CAR 20:2;O

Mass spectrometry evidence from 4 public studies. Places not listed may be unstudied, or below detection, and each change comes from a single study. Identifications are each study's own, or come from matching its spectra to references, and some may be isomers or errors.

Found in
• blood serum (Homo sapiens); 1 study
• epididymal adipose tissue (Mus musculus); 1 study
• cerebral cortex (Mus musculus); 1 study
• liver (Mus musculus); 1 study
• skeletal muscle (Mus musculus); 1 study
• blood plasma (Rattus norvegicus); 1 study